## PA3228 – Probable ATP-binding/permease fusion ABC transporter in Pseudomonas aeruginosa

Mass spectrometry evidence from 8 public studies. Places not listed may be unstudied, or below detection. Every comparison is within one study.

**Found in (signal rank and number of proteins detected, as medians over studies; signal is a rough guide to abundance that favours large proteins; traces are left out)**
- cultured cells (Pseudomonas aeruginosa with Pseudomonas phage WCHPA-P1)  rank 1200 of 3400 (1 study)
- cultured cells  rank 1500 of 3300 (7 studies, 900 to 1900)
- cultured cells (Pseudomonas aeruginosa with Pseudomonas phage phiKZ)  rank 1500 of 3300 (1 study)

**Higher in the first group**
- hydrogen peroxide (2 h) vs untreated 2 h control [Pseudomonas aeruginosa clinical isolate LESB58 grown in cation-adjusted Mueller-Hinton broth]: 1.8-fold (n=4)
- carbenicillin (4 h) vs untreated 4 h control [Pseudomonas aeruginosa clinical isolate LESB58 grown in cation-adjusted Mueller-Hinton broth]: 7.5-fold (n=4)